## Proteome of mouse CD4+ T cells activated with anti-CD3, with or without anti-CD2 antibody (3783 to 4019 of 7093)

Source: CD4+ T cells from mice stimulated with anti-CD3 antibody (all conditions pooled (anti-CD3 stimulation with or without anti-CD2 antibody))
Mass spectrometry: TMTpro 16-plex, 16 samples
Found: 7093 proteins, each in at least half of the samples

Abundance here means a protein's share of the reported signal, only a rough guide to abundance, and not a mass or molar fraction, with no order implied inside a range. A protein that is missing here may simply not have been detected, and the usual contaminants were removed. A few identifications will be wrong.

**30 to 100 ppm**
gene_name	protein_id	protein_name
Abhd6	Q8R2Y0	Monoacylglycerol lipase ABHD6
Abitram	Q80ZQ9	Protein Abitram
Acp1	Q9D358	Low molecular weight phosphotyrosine protein phosphatase
Adam17	Q9Z0F8	Disintegrin and metalloproteinase domain-containing protein 17
Aebp2	Q9Z248	Zinc finger protein AEBP2
Afg3l1	Q920A7	Mitochondrial inner membrane m-AAA protease component AFG3L1
Aim2	Q91VJ1	Interferon-inducible protein AIM2
Aldh1b1	Q9CZS1	Aldehyde dehydrogenase X, mitochondrial
Anxa3	O35639	Annexin A3
Ap1s1	P61967	AP-1 complex subunit sigma-1A
Arl1	P61211	ADP-ribosylation factor-like protein 1
Arl8a	Q8VEH3	ADP-ribosylation factor-like protein 8A
Atg4b	Q8BGE6	Cysteine protease ATG4B
Atp6v0a1	Q9Z1G4	V-type proton ATPase 116 kDa subunit a 1
Bcl2l11	O54918	Bcl-2-like protein 11
Blm	O88700	RecQ-like DNA helicase BLM
Bloc1s1	O55102	Biogenesis of lysosome-related organelles complex 1 subunit 1
Blvrb	Q923D2	Flavin reductase (NADPH)
Bmi1/Pcgf2	P25916	Polycomb complex protein BMI-1
Brap	Q99MP8	BRCA1-associated protein
Bst2	Q8R2Q8	Bone marrow stromal antigen 2
Ccdc137	Q8R0K4	Coiled-coil domain-containing protein 137
Ccdc43	Q9CR29	Coiled-coil domain-containing protein 43
Ccdc88c	Q6VGS5	Protein Daple
Ccdc9	Q8VC31	Coiled-coil domain-containing protein 9
Cdkn1b	P46414	Cyclin-dependent kinase inhibitor 1B
Cep43	Q66JX5	Centrosomal protein 43
Cept1	Q8BGS7	Choline/ethanolaminephosphotransferase 1
Ces2c	Q91WG0	Acylcarnitine hydrolase
Ciz1	Q3UUV0	CDKN1A interacting zinc finger protein 1
Cmpk2	Q3U5Q7	UMP-CMP kinase 2, mitochondrial
Cnpy2	Q9QXT0	Protein canopy homolog 2
Coasy	Q9DBL7	Bifunctional coenzyme A synthase
Commd3	Q63829	COMM domain-containing protein 3
Coq5	Q9CXI0	2-methoxy-6-polyprenyl-1,4-benzoquinol methylase, mitochondrial
Cox14	Q8BH51	Cytochrome c oxidase assembly protein COX14
Crk	Q64010	Adapter molecule crk
Crmp1	P97427	Dihydropyrimidinase-related protein 1
Crtc3	Q91X84	CREB-regulated transcription coactivator 3
Cryzl1	Q921W4	Quinone oxidoreductase-like protein 1
Cst3	P21460	Cystatin-C
Cstf2t	Q8C7E9	Cleavage stimulation factor subunit 2 tau variant
Czib	Q8BHG2	CXXC motif containing zinc binding protein
Dctn3	Q9Z0Y1	Dynactin subunit 3
Dcun1d5	Q9CXV9	DCN1-like protein 5
Dennd1c	Q8CFK6	DENN domain-containing protein 1C
Dhodh	O35435	Dihydroorotate dehydrogenase (quinone), mitochondrial
Dhx33	Q80VY9	ATP-dependent RNA helicase DHX33
Dicer1	Q8R418	Endoribonuclease Dicer
Dmxl1	Q6PNC0	DmX-like protein 1
Dohh	Q99LN9	Deoxyhypusine hydroxylase
Dph5	Q9CWQ0	Diphthine methyl ester synthase
Ecsit	Q9QZH6	Evolutionarily conserved signaling intermediate in Toll pathway, mitochondrial
Efemp1	Q8BPB5	EGF-containing fibulin-like extracellular matrix protein 1
Eif2s3y	Q9Z0N2	Eukaryotic translation initiation factor 2 subunit 3, Y-linked
Elovl1	Q9JLJ5	Very long chain fatty acid elongase 1
Engase	Q8BX80	Cytosolic endo-beta-N-acetylglucosaminidase
Entpd5	Q9WUZ9	Ectonucleoside triphosphate diphosphohydrolase 5
Ercc4	Q9QZD4	DNA repair endonuclease XPF
Ergic3	Q9CQE7	Endoplasmic reticulum-Golgi intermediate compartment protein 3
Etv6	P97360	Transcription factor ETV6
Exog	Q8C163	Nuclease EXOG, mitochondrial
Fam111a	Q9D2L9	Serine protease FAM111A
Fam169b	Q8CHT6	Protein FAM169B
Fastkd2	Q922E6	FAST kinase domain-containing protein 2, mitochondrial
Fbll1	Q80WS3	RNA 2'-O-methyltransferase FBLL1
Fcrl5	Q68SN8	Fc receptor-like protein 5
Fdx1	P46656	Adrenodoxin, mitochondrial
Fhl3	Q9R059	Four and a half LIM domains protein 3
Fntb	D3YWJ4	Protein farnesyltransferase subunit beta
Fsaf1	Q8CIL4	40S small subunit processome assembly factor 1
Ganc	Q8BVW0	Neutral alpha-glucosidase C
Gatd1	Q8BFQ8	Glutamine amidotransferase-like class 1 domain-containing protein 1
Gga1	Q8R0H9	ADP-ribosylation factor-binding protein GGA1
Gimap6	Q8K349	GTPase IMAP family member 6
Glul	P15105	Glutamine synthetase
Gpatch11	Q3UFS4	G patch domain-containing protein 11
Gpsm3	Q3U1Z5	G-protein-signaling modulator 3
Gtf2h1	Q9DBA9	General transcription factor IIH subunit 1
H1f10	Q80ZM5	H1 histone family, member X
H2-D1	P01899	H-2 class I histocompatibility antigen, D-B alpha chain
H2-DMa	P28078	Class II histocompatibility antigen, M alpha chain
Hacl1	Q9QXE0	2-hydroxyacyl-CoA lyase 1
Haus7	Q8BKT8	HAUS augmin-like complex subunit 7
Hdac3	O88895	Histone deacetylase 3
Hibadh	Q99L13	3-hydroxyisobutyrate dehydrogenase, mitochondrial
Hira	Q61666	Protein HIRA
Hlcs	Q920N2	Biotin--protein ligase
Idnk	Q8R0J8	Probable gluconokinase
Ifrd2	Q9D8U0	Interferon-related developmental regulator 2
Inf2	Q0GNC1	Inverted formin-2
Ing1	Q9QXV3	Inhibitor of growth protein 1
Ints14	Q8R3P6	Integrator complex subunit 14
Irf2bpl	Q8K3X4	Probable E3 ubiquitin-protein ligase IRF2BPL
Itprip	Q3TNL8	Inositol 1,4,5-trisphosphate receptor-interacting protein
Jmjd1c	Q69ZK6	Probable JmjC domain-containing histone demethylation protein 2C
Kansl1	Q80TG1	KAT8 regulatory NSL complex subunit 1
Kif20b	Q80WE4	Kinesin-like protein KIF20B
Klf13	Q9JJZ6	Krueppel-like factor 13
L2hgdh	Q91YP0	L-2-hydroxyglutarate dehydrogenase, mitochondrial
L3mbtl3	Q8BLB7	Lethal(3)malignant brain tumor-like protein 3
Lamtor1	Q9CQ22	Ragulator complex protein LAMTOR1
Lancl1	O89112	Glutathione S-transferase LANCL1
Lef1	P27782	Lymphoid enhancer-binding factor 1
Lime1	Q9EQR5	Lck-interacting transmembrane adapter 1
Lmf2	Q8C3X8	Lipase maturation factor 2
Lsm8	Q6ZWM4	U6 snRNA-associated Sm-like protein LSm8
Map2k7	Q8CE90	Dual specificity mitogen-activated protein kinase kinase 7
Marcks	P26645	Myristoylated alanine-rich C-kinase substrate
Mcat	Q8R3F5	Malonyl-CoA-acyl carrier protein transacylase, mitochondrial
Mcrip1	Q3UGS4	Mapk-regulated corepressor-interacting protein 1
Med14	A2ABV5	Mediator of RNA polymerase II transcription subunit 14
Med4	Q9CQA5	Mediator of RNA polymerase II transcription subunit 4
Med8	Q9D7W5	Mediator of RNA polymerase II transcription subunit 8
Mef2d	Q63943	Myocyte-specific enhancer factor 2D
Mettl2	Q8BMK1	tRNA N(3)-cytidine methyltransferase METTL2
Mfn2	Q80U63	Mitofusin-2
Mga	A2AWL7	MAX gene-associated protein
Mgat1	P27808	Alpha-1,3-mannosyl-glycoprotein 2-beta-N-acetylglucosaminyltransferase
Micu2	Q8CD10	Calcium uptake protein 2, mitochondrial
Mindy3	Q9CV28	Ubiquitin carboxyl-terminal hydrolase MINDY-3
Mipep	A6H611	Mitochondrial intermediate peptidase
Mix23	Q8R3Q6	Protein MIX23
Mob3a/Mob3b	Q8BSU7	MOB kinase activator 3A
Mpc2	Q9D023	Mitochondrial pyruvate carrier 2
Mrpl2	Q9D773	Large ribosomal subunit protein uL2m
Mrpl28	Q9D1B9	Large ribosomal subunit protein bL28m
Mrpl30	Q9D7N6	Large ribosomal subunit protein uL30m
Mrpl43	Q99N89	Large ribosomal subunit protein mL43
Mrps21	P58059	Small ribosomal subunit protein bS21m
Mrrf	Q9D6S7	Ribosome-recycling factor, mitochondrial
Mtss1	Q8R1S4	Protein MTSS 1
Myh14	Q6URW6	Myosin-14
Myl9	Q9CQ19	Myosin regulatory light polypeptide 9
Naa20	P61600	N-alpha-acetyltransferase 20
Nadk2	Q8C5H8	NAD kinase 2, mitochondrial
Naxd	Q9CZ42	ATP-dependent (S)-NAD(P)H-hydrate dehydratase
Ncoa2	Q61026	Nuclear receptor coactivator 2
Nedd1	P33215	Protein NEDD1
Nedd4	P46935	E3 ubiquitin-protein ligase NEDD4
Nedd9	O35177	Enhancer of filamentation 1
Ngdn	Q9DB96	Neuroguidin
Nme3	Q9WV85	Nucleoside diphosphate kinase 3
Nsa2	Q9CR47	Ribosome biogenesis protein NSA2 homolog
Nudt14	Q9D142	Uridine diphosphate glucose pyrophosphatase NUDT14
Nup42	Q8CIC2	Nucleoporin NUP42
Nusap1	Q9ERH4	Nucleolar and spindle-associated protein 1
Nxt1/Nxt2	Q9QZV9	NTF2-related export protein 1
Ofd1	Q80Z25	Centriole and centriolar satellite protein OFD1
Orc4	O88708	Origin recognition complex subunit 4
Otud4	B2RRE7	OTU domain-containing protein 4
P4ha1	Q60715	Prolyl 4-hydroxylase subunit alpha-1
Pam16	Q9CQV1	Mitochondrial import inner membrane translocase subunit TIM16
Pan3	Q640Q5	PAN2-PAN3 deadenylation complex subunit Pan3
Pdzd8	B9EJ80	PDZ domain-containing protein 8
Pf4	Q9Z126	Platelet factor 4
Phc2	Q9QWH1	Polyhomeotic-like protein 2
Phf10	Q9D8M7	PHD finger protein 10
Pi4kb	Q8BKC8	Phosphatidylinositol 4-kinase beta
Pias1	O88907	E3 SUMO-protein ligase PIAS1
Pinx1	Q9CZX5	PIN2/TERF1-interacting telomerase inhibitor 1
Pld4	Q8BG07	5'-3' exonuclease PLD4
Poc1b	Q8BHD1	POC1 centriolar protein homolog B
Polr3c	Q9D483	DNA-directed RNA polymerase III subunit RPC3
Prkab1	Q9R078	5'-AMP-activated protein kinase subunit beta-1
Ptpn22	P29352	Tyrosine-protein phosphatase non-receptor type 22
Ptrhd1	D3Z4S3	Putative peptidyl-tRNA hydrolase PTRHD1
Qtrt1	Q9JMA2	Queuine tRNA-ribosyltransferase catalytic subunit 1
Rabepk	Q8VCH5	Rab9 effector protein with kelch motifs
Rapgef1	Q91ZZ2	CRK SH3-binding GNRP
Rassf1	Q99MK9	Ras association domain-containing protein 1
Rb1	P13405	Retinoblastoma-associated protein
Rbm15b	Q6PHZ5	Putative RNA-binding protein 15B
Rcn1	Q05186	Reticulocalbin-1
Rfx5	Q9JL61	DNA-binding protein Rfx5
Rhoh	Q9D3G9	Rho-related GTP-binding protein RhoH
Rpe	Q8VEE0	Ribulose-phosphate 3-epimerase
Rps6kb2	Q9Z1M4	Ribosomal protein S6 kinase beta-2
Rraga/Rragb	Q80X95	Ras-related GTP-binding protein A
Rtn4ip1	Q924D0	NAD(P)H oxidoreductase RTN4IP1, mitochondrial
S100a9	P31725	Protein S100-A9
S1pr1	O08530	Sphingosine 1-phosphate receptor 1
Sacs	Q9JLC8	Sacsin
Scfd2	Q8BTY8	Sec1 family domain-containing protein 2
Sec24d	Q6NXL1	SEC24 homolog D, COPII coat complex component
Setd7	Q8VHL1	Histone-lysine N-methyltransferase SETD7
Sh2d3c	Q9QZS8	SH2 domain-containing protein 3C
Sharpin	Q91WA6	Sharpin
Shoc2	O88520	Leucine-rich repeat protein SHOC-2
Sigirr	Q9JLZ8	Single Ig IL-1-related receptor
Slain2	Q8CI08	SLAIN motif-containing protein 2
Slc16a1	P53986	Monocarboxylate transporter 1
Slc38a1	Q8K2P7	Sodium-coupled neutral amino acid symporter 1
Slc7a5	Q9Z127	Large neutral amino acids transporter small subunit 1
Smap	Q9R0P4	Small acidic protein
Snf8	Q9CZ28	Vacuolar-sorting protein SNF8
Snrpe	P62305	Small nuclear ribonucleoprotein E
Sp2	Q9D2H6	Transcription factor Sp2
Spin1	Q61142	Spindlin-1
Stx4	P70452	Syntaxin-4
Stx8	O88983	Syntaxin-8
Szrd1	Q6NXN1	SUZ RNA-binding domain-containing
Taf10	Q8K0H5	Transcription initiation factor TFIID subunit 10
Taf2	Q8C176	Transcription initiation factor TFIID subunit 2
Taf8	Q9EQH4	Transcription initiation factor TFIID subunit 8
Tbc1d22a	Q8R5A6	TBC1 domain family member 22A
Tbcc	Q8VCN9	Tubulin-specific chaperone C
Tbrg1	Q3UB74	Transforming growth factor beta regulator 1
Terf2	O35144	Telomeric repeat-binding factor 2
Tex30	Q3TUU5	Testis-expressed protein 30
Timm23	Q9WTQ8	Mitochondrial import inner membrane translocase subunit Tim23
Tk1	P04184	Thymidine kinase, cytosolic
Tle4/Tle1	Q62441	Transducin-like enhancer protein 4
Tle5	P63002	TLE family member 5
Tlk1	Q8C0V0	Serine/threonine-protein kinase tousled-like 1
Tmed9	Q99KF1	Transmembrane emp24 domain-containing protein 9
Tmem223	Q9CQE2	Transmembrane protein 223
Tnfrsf18	O35714	Tumor necrosis factor receptor superfamily member 18
Trbv15	A0A0A6YYE3	T cell receptor beta, variable 15
Trerf1	Q8BXJ2	Transcriptional-regulating factor 1
Trim65	Q8BFW4	E3 ubiquitin-protein ligase TRIM65
Tsc2	Q61037	Tuberin
Ttpal	Q9D3D0	Alpha-tocopherol transfer protein-like
Txlng	Q8BHN1	Gamma-taxilin
Txn2	P97493	Thioredoxin, mitochondrial
Ubqln2	Q9QZM0	Ubiquilin-2
Ufc1	Q9CR09	Ubiquitin-fold modifier-conjugating enzyme 1
Vav3	Q9R0C8	Guanine nucleotide exchange factor VAV3
Vkorc1	Q9CRC0	Vitamin K epoxide reductase complex subunit 1
Vps72	Q62481	Vacuolar protein sorting-associated protein 72 homolog
Washc1	Q8VDD8	WASH complex subunit 1
Wdr11	Q8K1X1	WD repeat-containing protein 11
Ybx3	Q9JKB3	Y-box-binding protein 3
Zbtb14	Q08376	Zinc finger and BTB domain-containing protein 14
Zfand6	Q9DCH6	AN1-type zinc finger protein 6
Zmynd11	Q8R5C8	Zinc finger MYND domain-containing protein 11
Znf280c	Q6P3Y5	Zinc finger protein 280C